== Zymomonas mobilis Aromatic amino acid beta-eliminating lyase/threonine aldolase (ZMO1347) ==

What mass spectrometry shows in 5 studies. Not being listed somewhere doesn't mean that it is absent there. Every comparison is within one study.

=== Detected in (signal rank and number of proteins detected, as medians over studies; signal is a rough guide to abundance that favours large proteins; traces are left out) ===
• cultured cells; #180 of 1500 (5 studies, 130 to 270)

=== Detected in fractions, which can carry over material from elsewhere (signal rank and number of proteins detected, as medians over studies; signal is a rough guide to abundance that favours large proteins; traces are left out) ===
• cultured cells, culture medium; #210 of 1200 (1 study)

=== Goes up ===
• 50% hydrolysate vs minimal medium — Zymomonas mobilis ZM4 cultures grown anaerobically — 1.8-fold (n=3)
• 100% hydrolysate vs minimal medium — Zymomonas mobilis ZM4 cultures grown anaerobically — 2.4-fold (n=3)

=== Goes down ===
• cellobiose-adapted growth vs glucose growth — cell pellets of Zymomonas mobilis ZM4 expressing Caulobacter crescentus glycosyl hydrolase GH3 — 1.8-fold (n=3)
• cellobiose-adapted growth vs glucose growth — extracellular fraction (culture supernatant) of Zymomonas mobilis ZM4 expressing Caulobacter crescentus glycosyl hydrolase GH3 — 2.8-fold (n=3)
• sucrose-adapted growth vs glucose growth — extracellular fraction (culture supernatant) of Zymomonas mobilis ZM4 expressing Caulobacter crescentus glycosyl hydrolase GH3 — 1.6-fold (n=3)